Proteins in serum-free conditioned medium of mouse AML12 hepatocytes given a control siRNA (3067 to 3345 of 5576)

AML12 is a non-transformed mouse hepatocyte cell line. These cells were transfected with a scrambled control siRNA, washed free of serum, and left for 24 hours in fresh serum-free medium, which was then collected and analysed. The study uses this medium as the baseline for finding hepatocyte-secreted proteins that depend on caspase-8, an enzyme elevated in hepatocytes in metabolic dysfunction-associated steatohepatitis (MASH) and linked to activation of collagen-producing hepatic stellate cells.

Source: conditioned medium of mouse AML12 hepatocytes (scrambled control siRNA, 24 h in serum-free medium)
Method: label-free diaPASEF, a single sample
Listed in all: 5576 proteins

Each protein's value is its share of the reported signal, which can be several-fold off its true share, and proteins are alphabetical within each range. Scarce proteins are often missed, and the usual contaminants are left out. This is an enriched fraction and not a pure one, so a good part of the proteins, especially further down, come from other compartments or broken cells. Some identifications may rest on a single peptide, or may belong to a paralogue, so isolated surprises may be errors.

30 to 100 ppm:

| symbol | protein id | name | known location |
| --- | --- | --- | --- |
| Abcf2 | Q99LE6 | ATP-binding cassette sub-family F member 2 |  |
| Acnat1 | A2AKK5 | Acyl-coenzyme A amino acid N-acyltransferase 1 | peroxisome |
| Acp2 | P24638 | Lysosomal acid phosphatase | lysosome |
| Acss1 | Q99NB1 | Acetyl-coenzyme A synthetase 2-like, mitochondrial | mitochondrion |
| Actr1b | Q8R5C5 | Beta-centractin | cytoplasm and cytoskeleton |
| Adamts15 | P59384 | A disintegrin and metalloproteinase with thrombospondin motifs 15 | secreted and extracellular space |
| Adissp | Q9D1K7 | Adipose-secreted signaling protein | secreted |
| Ankrd11 | E9Q4F7 | Ankyrin repeat domain-containing protein 11 | nucleus |
| Ap1g1 | P22892 | AP-1 complex subunit gamma-1 | Golgi and cytoplasmic vesicle |
| Ap1m1 | P35585 | AP-1 complex subunit mu-1 | Golgi and cytoplasmic vesicle |
| Apaf1 | O88879 | Apoptotic protease-activating factor 1 | cytoplasm |
| Apcs | P12246 | Serum amyloid P-component | secreted |
| As3mt | Q91WU5 | Arsenite methyltransferase | cytoplasm and cytosol |
| Aspscr1 | Q8VBT9 | Tether containing UBX domain for GLUT4 | endomembrane system and endoplasmic reticulum |
| Atf7 | Q8R0S1 | Cyclic AMP-dependent transcription factor ATF-7 | nucleus and nucleoplasm |
| Bcl9 | Q9D219 | B-cell CLL/lymphoma 9 protein | nucleus |
| Bcor | Q8CGN4 | BCL-6 corepressor | nucleus |
| Bend3 | Q6PAL0 | BEN domain-containing protein 3 | nucleus and nucleolus |
| Bloc1s3 | Q5U5M8 | Biogenesis of lysosome-related organelles complex 1 subunit 3 | cytoplasm |
| Bloc1s5 | Q8R015 | Biogenesis of lysosome-related organelles complex 1 subunit 5 |  |
| Blvrb | Q923D2 | Flavin reductase (NADPH) | cytoplasm |
| Brca1 | P48754 | Breast cancer type 1 susceptibility protein homolog | nucleus and chromosome |
| Btd | Q8CIF4 | Biotinidase | secreted and extracellular space |
| Cad | B2RQC6 | Multifunctional protein CAD | cytoplasm and nucleus |
| Camsap1 | A2AHC3 | Calmodulin-regulated spectrin-associated protein 1 | cytoplasm and cytoskeleton |
| Camsap3 | Q80VC9 | Calmodulin-regulated spectrin-associated protein 3 | cytoplasm and cytoskeleton |
| Cblb | Q3TTA7 | E3 ubiquitin-protein ligase CBL-B | cytoplasm |
| Ccdc117 | Q6PB51 | Coiled-coil domain-containing protein 117 | cytoplasm and cytoskeleton |
| Ccdc97 | Q9DBT3 | Coiled-coil domain-containing protein 97 | nucleus |
| Ccnl1 | Q52KE7 | Cyclin-L1 | nucleus and nucleoplasm |
| Ccnt1 | Q9QWV9 | Cyclin-T1 | nucleus |
| Cct6b | Q61390 | T-complex protein 1 subunit zeta-2 | cytoplasm |
| Cdc42ep4 | Q9JM96 | Cdc42 effector protein 4 | endomembrane system and cytoplasm |
| Cdyl | Q9WTK2 | Chromodomain Y-like protein | nucleus and chromosome |
| Cep112 | Q5PR68 | Centrosomal protein of 112 kDa | cytoplasm and cytoskeleton |
| Cert1 | Q9EQG9 | Ceramide transfer protein | cytoplasm and Golgi |
| Chaf1b | Q9D0N7 | Chromatin assembly factor 1 subunit B | nucleus and cytoplasm |
| Chst15 | Q91XQ5 | Carbohydrate sulfotransferase 15 | Golgi |
| Cnot10 | Q8BH15 | CCR4-NOT transcription complex subunit 10 | cytoplasm and nucleus |
| Coa7 | Q921H9 | Cytochrome c oxidase assembly factor 7 | mitochondrion |
| Coasy | Q9DBL7 | Bifunctional coenzyme A synthase | cytoplasm and mitochondrion |
| Copg2/Copg1 | Q9QXK3 | Coatomer subunit gamma-2 | cytoplasm and cytosol |
| Cops6 | O88545 | COP9 signalosome complex subunit 6 | cytoplasm and nucleus |
| Cpsf2 | O35218 | Cleavage and polyadenylation specificity factor subunit 2 | nucleus |
| Cpsf3 | Q9QXK7 | Cleavage and polyadenylation specificity factor subunit 3 | nucleus |
| Crisp1 | Q03401 | Cysteine-rich secretory protein 1 | cytoplasmic vesicle and secretory vesicle |
| Cryab | P23927 | Alpha-crystallin B chain | cytoplasm and cytosol |
| Csnk1d | Q9DC28 | Casein kinase I isoform delta | cytoplasm and nucleus |
| Ctnnbip1 | Q9JJN6 | Beta-catenin-interacting protein 1 | cytoplasm and nucleus |
| Ctps2 | P70303 | CTP synthase 2 |  |
| Cxcl16 | Q8BSU2 | C-X-C motif chemokine 16 | membrane |
| Czib | Q8BHG2 | CXXC motif containing zinc binding protein |  |
| D8Ertd738e | Q8R1F0 | Leydig cell tumor 10 kDa protein homolog |  |
| Dcaf13 | Q6PAC3 | DDB1- and CUL4-associated factor 13 | nucleus and nucleolus |
| Ddx10 | Q80Y44 | Probable ATP-dependent RNA helicase DDX10 | cytoplasm and nucleus |
| Ddx20 | Q9JJY4 | Probable ATP-dependent RNA helicase DDX20 | cytoplasm and nucleus |
| Ddx56 | Q9D0R4 | Probable ATP-dependent RNA helicase DDX56 | nucleus and nucleolus |
| Dgcr8 | Q9EQM6 | Microprocessor complex subunit DGCR8 | nucleus and nucleolus |
| Dhdh | Q9DBB8 | Trans-1,2-dihydrobenzene-1,2-diol dehydrogenase |  |
| Dip2b | Q3UH60 | Disco-interacting protein 2 homolog B | cell projection and dendrite |
| Dmd | P11531 | Dystrophin | cell membrane and sarcolemma |
| Dnah8 | Q91XQ0 | Dynein axonemal heavy chain 8 | cytoplasm and cytoskeleton |
| Dnaja1 | P63037 | DnaJ homolog subfamily A member 1 | membrane and cytoplasm |
| Dnajc6 | Q80TZ3 | Auxilin | cytoplasmic vesicle and clathrin-coated vesicle |
| Drap1 | Q9D6N5 | Dr1-associated corepressor | nucleus |
| Ecpas | Q6PDI5 | Proteasome adapter and scaffold protein ECM29 | endoplasmic reticulum and endosome |
| Eef1a2 | P62631 | Elongation factor 1-alpha 2 | endoplasmic reticulum |
| Ehmt2 | Q9Z148 | Histone-lysine N-methyltransferase EHMT2 | nucleus and chromosome |
| Eif2b1 | Q99LC8 | Translation initiation factor eIF2B subunit alpha | cytoplasm and cytosol |
| Ell | O08856 | RNA polymerase II elongation factor ELL | nucleus and cajal body |
| Entpd2 | O55026 | Ectonucleoside triphosphate diphosphohydrolase 2 | cell membrane |
| Ext2 | P70428 | Exostosin-2 | Golgi and endoplasmic reticulum |
| Extl2 | Q9ES89 | Exostosin-like 2 | endoplasmic reticulum |
| Fam114a2 | Q8VE88 | Protein FAM114A2 |  |
| Fam20b | Q8VCS3 | Glycosaminoglycan xylosylkinase | Golgi |
| Fam3a | Q9D8T0 | Protein FAM3A | secreted |
| Fam76a | Q922G2 | Protein FAM76A |  |
| Fdx1 | P46656 | Adrenodoxin, mitochondrial | mitochondrion |
| Fnbp4 | Q6ZQ03 | Formin-binding protein 4 |  |
| Foxk1 | P42128 | Forkhead box protein K1 | nucleus and cytoplasm |
| Gab2 | Q9Z1S8 | GRB2-associated-binding protein 2 | cytoplasm and cell membrane |
| Galnt1 | O08912 | Polypeptide N-acetylgalactosaminyltransferase 1 | Golgi and secreted |
| Gamt | O35969 | Guanidinoacetate N-methyltransferase | cell projection and microvillus |
| Gdap1 | O88741 | Ganglioside-induced differentiation-associated protein 1 | mitochondrion and cytoplasm |
| Gmppb | Q8BTZ7 | Mannose-1-phosphate guanylyltransferase catalytic subunit beta | cytoplasm |
| Gnas | P63094 | Guanine nucleotide-binding protein G(s) subunit alpha isoforms short | cell membrane |
| Gorab | Q8BRM2 | RAB6-interacting golgin | cytoplasm and Golgi |
| Gpx4 | O70325 | Phospholipid hydroperoxide glutathione peroxidase GPX4 | mitochondrion and cytoplasm |
| Grk2 | Q99MK8 | Beta-adrenergic receptor kinase 1 | cytoplasm and cell membrane |
| Gse1 | Q3U3C9 | Genetic suppressor element 1 |  |
| Gskip | Q8BGR8 | GSK3B-interacting protein | cytoplasm and nucleus |
| Gstt3 | Q99L20 | Glutathione S-transferase theta-3 | cytoplasm |
| Gtf3c2 | Q8BL74 | General transcription factor 3C polypeptide 2 | nucleus |
| Hdac4 | Q6NZM9 | Histone deacetylase 4 | nucleus and cytoplasm |
| Hdac6 | Q9Z2V5 | Protein deacetylase HDAC6 | cytoplasm and cytoskeleton |
| Hdhd3 | Q9CYW4 | Haloacid dehalogenase-like hydrolase domain-containing protein 3 |  |
| Hip1r | Q9JKY5 | Huntingtin-interacting protein 1-related protein | cytoplasm and perinuclear region |
| Hpf1 | Q8CFE2 | Histone PARylation factor 1 | chromosome and nucleus |
| Hsf1 | P38532 | Heat shock factor protein 1 | nucleus and cytoplasm |
| Ift172 | Q6VH22 | Intraflagellar transport protein 172 homolog | cell projection and cilium |
| Ift22 | Q9DAI2 | Intraflagellar transport protein 22 homolog | cell projection and cilium |
| Ift81 | O35594 | Intraflagellar transport protein 81 homolog | cell projection and cilium |
| Igf2r | Q07113 | Cation-independent mannose-6-phosphate receptor | Golgi and endosome membrane |
| Igfals | P70389 | Insulin-like growth factor-binding protein complex acid labile subunit | secreted and extracellular space |
| Igfbp2 | P47877 | Insulin-like growth factor-binding protein 2 | secreted |
| Ing5 | Q9D8Y8 | Inhibitor of growth protein 5 | nucleus and chromosome |
| Insl6 | Q9QY05 | Insulin-like peptide INSL6 | secreted |
| Ints9 | Q8K114 | Integrator complex subunit 9 | nucleus and cytoplasm |
| Iqcj-Schip1/Schip1 | A0A088MLT8 | IQCJ-SCHIP1 readthrough transcript protein | cell projection and axon |
| Irf3 | P70671 | Interferon regulatory factor 3 | cytoplasm and nucleus |
| Isca2 | Q9DCB8 | Iron-sulfur cluster assembly 2 homolog, mitochondrial | mitochondrion |
| Ivns1abp | Q920Q8 | Influenza virus NS1A-binding protein homolog | cytoplasm and cytoskeleton |
| Kat7 | Q5SVQ0 | Histone acetyltransferase KAT7 | nucleus and chromosome |
| Kpna6 | O35345 | Importin subunit alpha-7 | cytoplasm |
| Lcorl | Q3U285 | Ligand-dependent nuclear receptor corepressor-like protein | nucleus |
| Lsm6 | P62313 | U6 snRNA-associated Sm-like protein LSm6 | cytoplasm and nucleus |
| Maea | Q4VC33 | E3 ubiquitin-protein transferase MAEA | cytoplasm and nucleus |
| Man2b2 | O54782 | Epididymis-specific alpha-mannosidase | secreted |
| Mapk9 | Q9WTU6 | Mitogen-activated protein kinase 9 | cytoplasm and nucleus |
| Matn2 | O08746 | Matrilin-2 | secreted |
| Mgat2 | Q921V5 | Alpha-1,6-mannosyl-glycoprotein 2-beta-N-acetylglucosaminyltransferase | Golgi |
| Mpst | Q99J99 | 3-mercaptopyruvate sulfurtransferase | cytoplasm and mitochondrion |
| Msantd4 | Q91YU3 | Myb/SANT-like DNA-binding domain-containing protein 4 |  |
| Mtcl3 | Q6NZL0 | Microtubule cross-linking factor 3 | membrane |
| Myh14 | Q6URW6 | Myosin-14 |  |
| Myo1b | P46735 | Unconventional myosin-Ib |  |
| Naa10 | Q9QY36 | N-alpha-acetyltransferase 10 | cytoplasm and nucleus |
| Naa20 | P61600 | N-alpha-acetyltransferase 20 | cytoplasm and nucleus |
| Naa30 | Q8CES0 | N-alpha-acetyltransferase 30 | cytoplasm and nucleus |
| Naaa | Q9D7V9 | N-acylethanolamine-hydrolyzing acid amidase | lysosome and membrane |
| Nampt | Q99KQ4 | Nicotinamide phosphoribosyltransferase | nucleus and cytoplasm |
| Natd1 | Q9DBW3 | Protein NATD1 |  |
| Ncaph | Q8C156 | Condensin complex subunit 2 | nucleus and cytoplasm |
| Nckap1 | P28660 | Nck-associated protein 1 | cell membrane and cell projection |
| Ndufa4 | Q62425 | Cytochrome c oxidase subunit NDUFA4 | mitochondrion |
| Ndufs6 | P52503 | NADH dehydrogenase [ubiquinone] iron-sulfur protein 6, mitochondrial | mitochondrion |
| Neu1 | O35657 | Sialidase-1 | lysosome and cell membrane |
| Nfib | P97863 | Nuclear factor 1 B-type | nucleus |
| Nfic | P70255 | Nuclear factor 1 C-type | nucleus |
| Nit1 | Q8VDK1 | Deaminated glutathione amidase | mitochondrion and cytoplasm |
| Nkap | Q9D0F4 | NF-kappa-B-activating protein | nucleus |
| Nmi | O35309 | N-myc-interactor | cytoplasm and nucleus |
| Nmnat3 | Q99JR6 | Nicotinamide/nicotinic acid mononucleotide adenylyltransferase 3 | mitochondrion |
| Nmral1 | Q8K2T1 | NmrA-like family domain-containing protein 1 | cytoplasm and perinuclear region |
| Nmt2 | O70311 | Glycylpeptide N-tetradecanoyltransferase 2 | cytoplasm and membrane |
| Nol12 | Q8BG17 | Nucleolar protein 12 | nucleus and nucleolus |
| Nol8 | Q3UHX0 | Nucleolar protein 8 | nucleus and nucleolus |
| Nom1 | Q3UFM5 | Nucleolar MIF4G domain-containing protein 1 | nucleus and nucleolus |
| Nras/Kras | P08556 | GTPase NRas | cell membrane and Golgi |
| Nub1 | P54729 | NEDD8 ultimate buster 1 | nucleus |
| Nudcd1 | Q6PIP5 | NudC domain-containing protein 1 | cytoplasm and nucleus |
| Nudt16 | Q6P3D0 | U8 snoRNA-decapping enzyme | nucleus and nucleolus |
| Nusap1 | Q9ERH4 | Nucleolar and spindle-associated protein 1 | cytoplasm and nucleus |
| Oard1 | Q8R5F3 | ADP-ribose glycohydrolase OARD1 | nucleus and nucleoplasm |
| Ocrl | Q6NVF0 | Inositol polyphosphate 5-phosphatase OCRL | cytoplasmic vesicle and phagosome membrane |
| Osbpl3 | Q9DBS9 | Oxysterol-binding protein-related protein 3 | endoplasmic reticulum and cytoplasm |
| Osbpl9 | A2A8Z1 | Oxysterol-binding protein-related protein 9 | late endosome membrane and Golgi |
| Padi2 | Q08642 | Protein-arginine deiminase type-2 | cytoplasm |
| Pak1ip1 | Q9DCE5 | p21-activated protein kinase-interacting protein 1 | nucleus and nucleolus |
| Papss1 | Q60967 | Bifunctional 3'-phosphoadenosine 5'-phosphosulfate synthase 1 |  |
| Parg | O88622 | Poly(ADP-ribose) glycohydrolase | nucleus |
| Pcif1 | P59114 | mRNA (2'-O-methyladenosine-N(6)-)-methyltransferase | nucleus |
| Peak1 | Q69Z38 | Inactive tyrosine-protein kinase PEAK1 | cytoplasm and cytoskeleton |
| Pfkl/Pfkm | P12382 | ATP-dependent 6-phosphofructokinase, liver type | cytoplasm |
| Phf21a | Q6ZPK0 | PHD finger protein 21A | nucleus |
| Phka2 | Q8BWJ3 | Phosphorylase b kinase regulatory subunit alpha, liver isoform | cell membrane |
| Pitpnb | P53811 | Phosphatidylinositol transfer protein beta isoform | Golgi and endoplasmic reticulum |
| Pkp4 | Q68FH0 | Plakophilin-4 | cell junction and desmosome |
| Pla1a | Q8VI78 | Phospholipase A1 member A | secreted |
| Plac8 | Q9JI48 | Placenta-specific gene 8 protein |  |
| Plat | P11214 | Tissue-type plasminogen activator | secreted and extracellular space |
| Plod3 | Q9R0E1 | Multifunctional procollagen lysine hydroxylase and glycosyltransferase LH3 | rough endoplasmic reticulum and endoplasmic reticulum |
| Pmf1 | Q9CPV5 | Polyamine-modulated factor 1 | nucleus and chromosome |
| Pno1 | Q9CPS7 | RNA-binding protein PNO1 | nucleus and nucleolus |
| Polr1d | P97304 | DNA-directed RNA polymerases I and III subunit RPAC2 | nucleus and nucleolus |
| Polr1e | Q8K202 | DNA-directed RNA polymerase I subunit RPA49 | nucleus and nucleolus |
| Polr2m | Q6P6I6 | DNA-directed RNA polymerase II subunit GRINL1A | nucleus |
| Polr3c | Q9D483 | DNA-directed RNA polymerase III subunit RPC3 | nucleus |
| Pom121 | Q8K3Z9 | Nuclear envelope pore membrane protein POM 121 | nucleus and nuclear pore complex |
| Por | P37040 | NADPH--cytochrome P450 reductase | endoplasmic reticulum |
| Pphln1 | Q8K2H1 | Periphilin-1 | nucleus and cytoplasm |
| Ppp1r13l | Q5I1X5 | RelA-associated inhibitor | cytoplasm and nucleus |
| Ppp1r21 | Q3TDD9 | Protein phosphatase 1 regulatory subunit 21 | early endosome |
| Praf2 | Q9JIG8 | PRA1 family protein 2 | endosome membrane |
| Prim2 | P33610 | DNA primase large subunit |  |
| Prkab1 | Q9R078 | 5'-AMP-activated protein kinase subunit beta-1 |  |
| Prkci | Q62074 | Protein kinase C iota type | cytoplasm and membrane |
| Prrg4 | Q8BGN6 | Transmembrane gamma-carboxyglutamic acid protein 4 | endoplasmic reticulum and cell membrane |
| Ptbp3 | Q8BHD7 | Polypyrimidine tract-binding protein 3 |  |
| Ptgr1 | Q91YR9 | Prostaglandin reductase 1 | cytoplasm |
| Ptpn21 | Q62136 | Tyrosine-protein phosphatase non-receptor type 21 | cytoplasm and cytoskeleton |
| Ptpn6 | P29351 | Tyrosine-protein phosphatase non-receptor type 6 | cytoplasm and nucleus |
| Ptrh2 | Q8R2Y8 | Peptidyl-tRNA hydrolase 2, mitochondrial | mitochondrion |
| Q91Z58 | Q91Z58 | Uncharacterized protein C6orf132 homolog |  |
| Qdpr | Q8BVI4 | Dihydropteridine reductase |  |
| Qpct | Q9CYK2 | Glutaminyl-peptide cyclotransferase | secreted |
| Rab37 | Q9JKM7 | Ras-related protein Rab-37 | cytoplasmic vesicle and cell projection |
| Rab8a | P55258 | Ras-related protein Rab-8A | cell membrane and Golgi |
| Rbm12b1 | Q80YR9 | RNA-binding protein 12B-A |  |
| Renbp | P82343 | N-acylglucosamine 2-epimerase |  |
| Rere | Q80TZ9 | Arginine-glutamic acid dipeptide repeats protein | nucleus and pml body |
| Rhbdf2 | Q80WQ6 | Inactive rhomboid protein 2 | endoplasmic reticulum |
| Ric8a | Q3TIR3 | Chaperone Ric-8A | cytoplasm and cell cortex |
| Rin3 | P59729 | Ras and Rab interactor 3 | cytoplasm and cytoplasmic vesicle |
| Ripor1 | Q68FE6 | Rho family-interacting cell polarization regulator 1 | cytoplasm and Golgi |
| Rmdn1 | Q9DCV4 | Regulator of microtubule dynamics protein 1 | cytoplasm and cytoskeleton |
| Rmdn3 | Q3UJU9 | Regulator of microtubule dynamics protein 3 | mitochondrion and cytoplasm |
| Rnaseh2b | Q80ZV0 | Ribonuclease H2 subunit B | nucleus |
| Rnf220 | Q6PDX6 | E3 ubiquitin-protein ligase Rnf220 | cytoplasm and nucleus |
| Rnf7 | Q9WTZ1 | RING-box protein 2 | cytoplasm and nucleus |
| Rock1/Rock2 | P70335 | Rho-associated protein kinase 1 | cytoplasm and cytoskeleton |
| Rp2 | Q9EPK2 | Protein XRP2 | cell membrane and cell projection |
| Rps6kb1 | Q8BSK8 | Ribosomal protein S6 kinase beta-1 | cytoplasm and synapse |
| Rrp1b | Q91YK2 | Ribosomal RNA processing protein 1 homolog B | nucleus and nucleolus |
| Rufy1 | Q8BIJ7 | RUN and FYVE domain-containing protein 1 | early endosome membrane |
| S100a16 | Q9D708 | Protein S100-A16 | nucleus and nucleolus |
| Sec23a | Q01405 | Protein transport protein Sec23A | cytoplasmic vesicle and copii-coated vesicle membrane |
| Sec23b | Q9D662 | Protein transport protein Sec23B | cytoplasmic vesicle and copii-coated vesicle membrane |
| Sec61g | P60060 | Protein transport protein Sec61 subunit gamma | endoplasmic reticulum |
| Seh1l | Q8R2U0 | Nucleoporin SEH1 | chromosome and centromere |
| Senp6 | Q6P7W0 | Sentrin-specific protease 6 | nucleus |
| Shisa4 | Q8CA71 | Protein shisa-4 | membrane |
| Shmt2 | Q9CZN7 | Serine hydroxymethyltransferase, mitochondrial | mitochondrion and cytoplasm |
| Slc25a3 | Q8VEM8 | Solute carrier family 25 member 3 | mitochondrion |
| Slc25a4/Slc25a5 | P48962 | ADP/ATP translocase 1 | mitochondrion and membrane |
| Slc9a1 | Q61165 | Sodium/hydrogen exchanger 1 | cell membrane and basolateral cell membrane |
| Smchd1 | Q6P5D8 | Structural maintenance of chromosomes flexible hinge domain-containing protein 1 | chromosome |
| Smg9 | Q9DB90 | Nonsense-mediated mRNA decay factor SMG9 |  |
| Snap47 | Q8R570 | Synaptosomal-associated protein 47 | endomembrane system and cytoplasm |
| Sntb2 | Q61235 | Beta-2-syntrophin | membrane and cytoplasmic vesicle |
| Spcs2 | Q9CYN2 | Signal peptidase complex subunit 2 | endoplasmic reticulum |
| Spindoc | Q05AH6 | Spindlin interactor and repressor of chromatin-binding protein | nucleus and chromosome |
| Sri | Q6P069 | Sorcin | cytoplasm and sarcoplasmic reticulum membrane |
| Stag1 | Q9D3E6 | Cohesin subunit SA-1 | nucleus and chromosome |
| Stap1 | Q9JM90 | Signal-transducing adaptor protein 1 | nucleus and cytoplasm |
| Stxbp1 | O08599 | Syntaxin-binding protein 1 | cytoplasm and cytosol |
| Supt6h | Q62383 | Transcription elongation factor SPT6 | nucleus |
| Tbc1d13 | Q8R3D1 | TBC1 domain family member 13 | membrane and cytoplasm |
| Tbc1d15 | Q9CXF4 | TBC1 domain family member 15 | cytoplasm |
| Tbc1d17 | Q8BYH7 | TBC1 domain family member 17 | cytoplasmic vesicle and autophagosome |
| Tbc1d5 | Q80XQ2 | TBC1 domain family member 5 | endosome membrane and cytoplasmic vesicle |
| Tbl1xr1 | Q8BHJ5 | F-box-like/WD repeat-containing protein TBL1XR1 | nucleus |
| Tgfb1 | P04202 | Transforming growth factor beta-1 proprotein | secreted and extracellular space |
| Thoc5 | Q8BKT7 | THO complex subunit 5 homolog | nucleus and cytoplasm |
| Timmdc1 | Q8BUY5 | Complex I assembly factor TIMMDC1, mitochondrial | mitochondrion |
| Tma16 | Q9CR02 | Translation machinery-associated protein 16 | nucleus |
| Tma7 | Q8K003 | Translation machinery-associated protein 7 |  |
| Tmem9/Tmem9b | Q9CR23 | Proton-transporting V-type ATPase complex assembly regulator TMEM9 | lysosome and late endosome membrane |
| Tnrc18 | Q80WC3 | Trinucleotide repeat-containing gene 18 protein |  |
| Tomm70 | Q9CZW5 | Mitochondrial import receptor subunit TOM70 | mitochondrion |
| Triobp | Q99KW3 | TRIO and F-actin-binding protein | nucleus and cytoplasm |
| Trmt1 | Q3TX08 | tRNA (guanine(26)-N(2))-dimethyltransferase | mitochondrion and nucleus |
| Trmt5 | Q9D0C4 | tRNA (guanine(37)-N(1))-methyltransferase | mitochondrion and nucleus |
| Tsen15 | Q8R3W5 | tRNA-splicing endonuclease subunit Sen15 | nucleus and nucleolus |
| Ttc33 | Q9D6K7 | Tetratricopeptide repeat protein 33 |  |
| Ttc9c | Q810A3 | Tetratricopeptide repeat protein 9C |  |
| Tut1 | Q8R3F9 | Speckle targeted PIP5K1A-regulated poly(A) polymerase | nucleus and nucleolus |
| Uba6 | Q8C7R4 | Ubiquitin-like modifier-activating enzyme 6 |  |
| Ubap1 | Q8BH48 | Ubiquitin-associated protein 1 | cytoplasm and cytosol |
| Ubl7 | Q91W67 | Ubiquitin-like protein 7 |  |
| Ublcp1 | Q8BGR9 | Ubiquitin-like domain-containing CTD phosphatase 1 | nucleus |
| Umps | P13439 | Uridine 5'-monophosphate synthase |  |
| Urm1 | Q9D2P4 | Ubiquitin-related modifier 1 | cytoplasm |
| Usf2 | Q64705 | Upstream stimulatory factor 2 | nucleus |
| Utp4 | Q8R2N2 | U3 small nucleolar RNA-associated protein 4 homolog | nucleus and nucleolus |
| Uxs1 | Q91XL3 | UDP-glucuronic acid decarboxylase 1 | Golgi |
| Vps25 | Q9CQ80 | Vacuolar protein-sorting-associated protein 25 | cytoplasm and endosome membrane |
| Wdr5 | P61965 | WD repeat-containing protein 5 | nucleus |
| Wdr82 | Q8BFQ4 | WD repeat-containing protein 82 | nucleus and chromosome |
| Ykt6 | Q9CQW1 | Synaptobrevin homolog YKT6 | cytoplasm and cytosol |
| Ythdf2 | Q91YT7 | YTH domain-containing family protein 2 | cytoplasm and cytosol |
| Zfand3 | Q497H0 | AN1-type zinc finger protein 3 |  |
| Zfpl1 | Q9DB43 | Zinc finger protein-like 1 | Golgi |
| Zmat3 | O54836 | Zinc finger matrin-type protein 3 | nucleus and nucleolus |
| Znf22 | Q9ERU3 | Zinc finger protein 22 | nucleus |
| Znf524 | Q9D0B1 | Zinc finger protein 524 | nucleus |
| Znf592 | Q8BHZ4 | Zinc finger protein 592 | nucleus |
| Znf740 | Q6NZQ6 | Zinc finger protein 740 | nucleus |
| Znhit6 | Q3UFB2 | Box C/D snoRNA protein 1 |  |